Bacteroides thetaiotaomicron N-acetylmuramic acid 6-phosphate etherase (murQ)

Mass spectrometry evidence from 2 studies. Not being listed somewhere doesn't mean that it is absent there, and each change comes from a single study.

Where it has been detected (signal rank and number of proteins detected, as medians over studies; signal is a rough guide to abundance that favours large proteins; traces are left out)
- cultured cells [no. 850 of 2000 (1 study)]
- cultured cells (Bacteroides thetaiotaomicron with Agathobacter rectalis) [no. 890 of 2000 (1 study)]

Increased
- whole cells of Bacteroides thetaiotaomicron VPI-5482; rokA (glucokinase) deletion vs wild type: 1.6x (n=5)